== Homo sapiens NXPE1 – NXPE family member 1 ==

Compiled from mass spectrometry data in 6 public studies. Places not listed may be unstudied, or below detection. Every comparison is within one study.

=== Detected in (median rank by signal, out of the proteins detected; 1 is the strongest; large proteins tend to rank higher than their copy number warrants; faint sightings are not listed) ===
- colon goblet cells [rank 3000 of 6800 (1 study)]
- colon mucosa [rank 3000 of 4900 (1 study)]

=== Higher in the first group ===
- colorectal carcinoma tissue vs colorectal adenoma tissue; colorectal cancer vs adenoma: 7× (n=30)

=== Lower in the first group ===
- extracellular vesicles isolated from the interstitium of human colon tissue; colon tumour vs non-tumour mucosa: 4.3× (n=10)
- colon tissue of patients with metastatic colorectal cancer; primary colorectal carcinoma vs normal adjacent mucosa: 4.2× (n=4)
- colon tissue from colorectal cancer patients; colorectal cancer tumor vs adjacent normal tissue: 2.9× (n=45)
- liver tissue of patients with metastatic colorectal cancer vs colon tissue of patients with metastatic colorectal cancer; liver metastasis vs normal adjacent colon mucosa: 7.7× (n=4)